**Gallus gallus ATP5J2 – ATP synthase membrane subunit f [A0A1D5P1J7]**

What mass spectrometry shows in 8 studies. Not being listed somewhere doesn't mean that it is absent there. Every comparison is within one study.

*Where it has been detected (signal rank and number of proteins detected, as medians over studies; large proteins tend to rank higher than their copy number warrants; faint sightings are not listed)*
- liver [#340 of 5300 (1 study)]
- chondrogenic micromass culture [#400 of 5900 (1 study)]
- midbrain [#450 of 5800 (1 study)]
- brain [#580 of 6300 (1 study)]
- DT40 cells [#1100 of 5100 (2 studies, 920 to 1300)]

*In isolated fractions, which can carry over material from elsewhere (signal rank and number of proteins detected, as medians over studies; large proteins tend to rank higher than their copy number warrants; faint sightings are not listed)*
- pectoralis major muscle, sarcoplasmic reticulum [#210 of 1700 (1 study)]

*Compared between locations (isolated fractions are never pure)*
- migrasomes (trypsin) vs cell body [Gallus gallus embryo cells]: 2.2x higher (n=2)